kif23 – Kinesin-like protein, Danio rerio

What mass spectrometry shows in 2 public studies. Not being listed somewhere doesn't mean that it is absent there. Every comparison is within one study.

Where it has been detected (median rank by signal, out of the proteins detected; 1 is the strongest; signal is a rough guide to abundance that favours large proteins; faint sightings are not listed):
• embryo — #2700 of 3800 (1 study)
• PAC2 cells — #3600 of 6400 (1 study)

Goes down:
• day 14 (stationary phase) vs day 8 (exponential phase), in zebrafish PAC2 embryonic cell line cultured cells: 2.1-fold (n=4)
• day 28 (late stationary phase) vs day 4 (early exponential phase), in zebrafish PAC2 embryonic cell line cultured cells: 2.7-fold (n=3)
• day 18 (early stationary phase) vs day 7 (mid-exponential phase), in zebrafish PAC2 embryonic cell line cultured cells: 1.7-fold (n=3)